CATHB2, Cathepsin B-like protease 2, Arabidopsis thaliana

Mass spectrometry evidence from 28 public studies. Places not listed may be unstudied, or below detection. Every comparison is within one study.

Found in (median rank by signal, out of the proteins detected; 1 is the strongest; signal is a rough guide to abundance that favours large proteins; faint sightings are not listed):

* root: #1300 of 5700 (6 studies, 580 to 1400)
* seed: #1200 of 4400 (2 studies, 500 to 1900)
* leaf: #1500 of 3700 (3 studies, 1300 to 2300)
* seedling: #2000 of 5000 (8 studies, middle half 1500 to 2300)
* dry seed: #1800 of 2800 (1 study)
* cell suspension culture: #2700 of 4800 (1 study)
* shoot: #2700 of 4400 (3 studies, 2400 to 3000)
* whole plant: #2900 of 4800 (4 studies, 2700 to 3700)

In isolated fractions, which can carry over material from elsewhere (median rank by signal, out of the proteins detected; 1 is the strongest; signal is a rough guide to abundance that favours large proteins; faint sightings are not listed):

* seed, polysomes: #610 of 5300 (1 study)
* seed, monosomes: #1400 of 6300 (1 study)

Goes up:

* rosette leaves of 7-week-old Arabidopsis thaliana Col-0 plants grown in short days | gnat7 knockout vs wild type | 1.7x (n=4)
* 3-day-old Arabidopsis thaliana seedlings | bpg2 mutant with heterozygous uS10c deletion vs wild type | 6.6x (n=3)
* seedlings of Arabidopsis thaliana Col-0 | 150 mM NaCl for 2 days vs untreated, in Col-0 | 2x (n=3)
* Arabidopsis thaliana Col-0 plants | nitrogen starvation vs control with nitrogen | 1.6x (n=4)
* Arabidopsis thaliana plants | nitrogen starvation vs control with nitrogen, in atg5 knockout | 4.3x (n=4)
* Arabidopsis thaliana plants | nitrogen starvation vs control with nitrogen, in atg7 knockout | 3.6x (n=4)
* Arabidopsis thaliana plants | nitrogen starvation vs control with nitrogen, in atg8 nine-gene mutant | 3x (n=4)

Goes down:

* Arabidopsis thaliana suspension cell cultures | phosphate vs phosphate-starved | 2.4x (n=4)
* Arabidopsis thaliana suspension cell cultures | phosphite vs phosphate-starved | 2.4x (n=4)
* seeds of Arabidopsis thaliana accession Cvi-0 vs seeds of Arabidopsis thaliana accession Col-0 | Cvi-0 vs Col-0, imbibed seeds, monosomal fraction | 2.4x (n=3)
* seeds of Arabidopsis thaliana accession Cvi-0 vs seeds of Arabidopsis thaliana accession Col-0 | Cvi-0 vs Col-0, imbibed seeds, polysomal fraction | 1.9x (n=3)
* Arabidopsis thaliana plants | carbon starvation vs control with carbon, in atg7 knockout | 1.9x (n=4)
* Arabidopsis thaliana plants | carbon starvation vs control with carbon, in atg8 nine-gene mutant | 1.9x (n=4)